Title: Gallus gallus Zinc finger protein 516 (ZNF516)

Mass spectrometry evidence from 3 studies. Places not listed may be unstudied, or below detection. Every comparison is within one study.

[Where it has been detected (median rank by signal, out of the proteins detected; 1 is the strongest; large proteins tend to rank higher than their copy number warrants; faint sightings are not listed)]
- DT40 cells — #3200 of 6100 (1 study)
- bursa of Fabricius (Gallus gallus with Reticuloendotheliosis virus) — #3300 of 5600 (1 study)

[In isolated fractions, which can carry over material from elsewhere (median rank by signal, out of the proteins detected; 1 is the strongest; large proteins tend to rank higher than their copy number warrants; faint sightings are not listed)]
- DT40 cells, chromatin — #690 of 4200 (1 study)